Title: Plpp1 – Phospholipid phosphatase 1 in Rattus norvegicus

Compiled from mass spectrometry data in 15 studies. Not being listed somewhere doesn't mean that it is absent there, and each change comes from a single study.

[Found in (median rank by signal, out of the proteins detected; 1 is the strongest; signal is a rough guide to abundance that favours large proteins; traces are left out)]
bone marrow mesenchymal stromal cells: #640 of 7300 (1 study)
astrocytes: #540 of 780 (1 study)
cardiomyocyte-neuron co-culture: #1100 of 2500 (1 study)
oligodendrocyte precursor cells: #1800 of 3400 (1 study)
atrial cardiomyocytes: #2000 of 4400 (1 study)
INS-1E cells: #3500 of 10000 (1 study)
INS-1 cells: #2700 of 5000 (1 study)
spinal cord: #2600 of 3900 (2 studies, 1900 to 3400)
glomerulus: #3700 of 6200 (1 study)
neurointermediate lobe of pituitary: #4900 of 7800 (1 study)

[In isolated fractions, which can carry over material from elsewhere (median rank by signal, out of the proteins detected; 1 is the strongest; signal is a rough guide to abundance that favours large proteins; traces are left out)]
cortical neurons, cell surface: #150 of 830 (1 study)
INS-1E cells, nucleus: #1700 of 9300 (1 study)
INS-1E cells, membranes: #2400 of 9300 (1 study)

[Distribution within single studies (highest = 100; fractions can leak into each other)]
microvascular fragment spheroids 100, angiotumoroids 24, tumor cell spheroids 20
fractions of INS-1E cells: nucleus 100, membranes 46, whole 27, cytoplasm 3

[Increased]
1 day of differentiation vs undifferentiated myoblasts — membrane-enriched fraction of rat L6 myoblast cell line differentiated into myotubes — 1.6x (n=3)
3 days of differentiation vs undifferentiated myoblasts — membrane-enriched fraction of rat L6 myoblast cell line differentiated into myotubes — 1.9x (n=3)
7-day myotubes vs undifferentiated myoblasts — membrane-enriched fraction of rat L6 myoblast cell line differentiated into myotubes — 2.9x (n=3)

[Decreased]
angiotumoroid (tumor cells plus microvascular fragments) vs microvascular fragment spheroid — angiotumoroids of primary rat breast tumor cells co-cultured with adipose-derived microvascular fragments in low-attachment culture vs spheroids of rat adipose-derived microvascular fragments grown in low-attachment culture — 4x (n=4)

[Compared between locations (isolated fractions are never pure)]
C6 glioma cells vs astrocytes — Rattus norvegicus — quantified only in Astrocytes alone (n=11)
cytoplasm vs total lysate — Rattus norvegicus INS-1E cells — 13x lower (n=3)
nucleus vs total lysate — Rattus norvegicus INS-1E cells — 3.2x higher (n=3)

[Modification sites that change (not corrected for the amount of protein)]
S263 phosphorylation (O08564): hyperosmotic stress vs untreated — differentiated rat L6 myotubes — 2x lower (n=3)
T265 phosphorylation (O08564): hyperosmotic stress vs untreated — differentiated rat L6 myotubes — 3.6x lower (n=3)